## Chlorocebus sabaeus SHOC2, SHOC2 leucine rich repeat scaffold protein

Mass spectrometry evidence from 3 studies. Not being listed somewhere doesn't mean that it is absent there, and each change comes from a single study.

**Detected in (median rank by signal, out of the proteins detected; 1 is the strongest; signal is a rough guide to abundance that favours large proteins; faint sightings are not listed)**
- Vero E6 cells (Chlorocebus sabaeus with Severe acute respiratory syndrome coronavirus 2) | no. 3000 of 5200 (2 studies, 1700 to 4200)
- COS-7 cells | no. 4000 of 7900 (1 study)
- Vero E6 cells | no. 3200 of 5100 (2 studies, 2300 to 4100)